== jagn, Protein jagunal in Drosophila melanogaster ==

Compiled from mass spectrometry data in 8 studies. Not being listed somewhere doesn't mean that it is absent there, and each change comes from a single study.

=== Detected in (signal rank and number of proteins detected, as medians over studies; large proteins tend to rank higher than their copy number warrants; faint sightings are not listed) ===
prepupa: no. 2000 of 6900 (1 study)
flight muscle: no. 1500 of 2200 (1 study)
S2R+ cells: no. 2700 of 4200 (1 study)
testis: no. 3500 of 5700 (1 study)

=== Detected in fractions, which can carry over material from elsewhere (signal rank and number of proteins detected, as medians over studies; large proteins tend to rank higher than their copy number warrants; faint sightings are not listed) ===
L2-4 cells, final pellet: no. 560 of 3300 (1 study)
L2-4 cells, membranes: no. 740 of 3900 (1 study)
L2-4 cells, soluble nuclear extract: no. 750 of 3800 (1 study)
embryo, nucleus: no. 940 of 3600 (1 study)
L2-4 cells, chromatin: no. 990 of 3400 (1 study)

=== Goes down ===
dissected guts of adult male Drosophila melanogaster; P. entomophila infection (16 h) vs uninfected: 1.8x (n=5)
dissected guts of adult female Drosophila melanogaster; P. entomophila infection (16 h) vs uninfected: 2.2x (n=5)

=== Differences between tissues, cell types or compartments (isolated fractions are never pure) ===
Drosophila melanogaster; jump muscle vs flight muscle: 1.7x higher (n=2)